Metabolites identified in maternal mouse small intestine at embryonic day 17.5 (saline-injected)

Small intestine was taken from pregnant mice at embryonic day 17.5 injected with saline, the control arm of a maternal immune activation study. Metabolites were named by spectral library matching of LC-MS/MS data.

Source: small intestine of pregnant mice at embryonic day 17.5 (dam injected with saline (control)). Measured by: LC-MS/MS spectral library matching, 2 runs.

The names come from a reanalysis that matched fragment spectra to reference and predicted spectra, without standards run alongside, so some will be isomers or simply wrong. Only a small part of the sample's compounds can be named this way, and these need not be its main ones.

| Metabolite | Runs seen in |
| --- | --- |
| Cholic acid | 2/2 |
| Glutamic acid | 2/2 |
| Methionine | 1/2 |
| N6-Succinyladenosine | 1/2 |
| Phenylalanine | 1/2 |
| Tyrosine | 1/2 |

Cholic acid, a primary bile acid secreted into the small intestine, was matched in both samples. The amino acids methionine, phenylalanine, tyrosine and glutamate likely reflect both tissue and luminal contents from digestion.